dicA HTH-type transcriptional regulator DicA in Escherichia coli

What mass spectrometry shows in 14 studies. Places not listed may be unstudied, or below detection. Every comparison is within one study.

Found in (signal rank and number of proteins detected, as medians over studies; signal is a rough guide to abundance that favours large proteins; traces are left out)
* biofilm [no. 1500 of 2400 (1 study)]
* cultured cells (Escherichia coli with Escherichia phage hildybeyeler) [no. 1500 of 2400 (1 study)]
* cultured cells (Escherichia coli with Escherichia virus T7) [no. 1600 of 2700 (1 study)]
* cultured cells [no. 1600 of 2500 (7 studies, 710 to 1900)]

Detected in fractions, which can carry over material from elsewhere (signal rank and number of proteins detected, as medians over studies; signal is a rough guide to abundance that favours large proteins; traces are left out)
* cultured cells, 50S ribosomal subunits [no. 160 of 560 (1 study)]

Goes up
* early stationary phase vs exponential phase, in Escherichia coli K-12 DH5α cells grown in M9LB medium: 1.4-fold (n=3)
* Resc4 expression vs natural metC expression, in soluble fraction of E. coli delta metC cells grown in minimal medium to stationary phase: 2-fold (n=3)

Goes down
* lon E240K suppressor vs rnpA49 parent, both at 30 C, in Escherichia coli K-12 MG1655 cultures: 1.5-fold (n=2)
* 5x rnpA49 amplification vs rnpA49 parent, both at 30 C, in Escherichia coli K-12 MG1655 cultures: 1.5-fold (n=2)
* 5x rnpA49 amplification vs rnpA49 parent, both at 40 C, in Escherichia coli K-12 MG1655 cultures: 1.6-fold (n=2)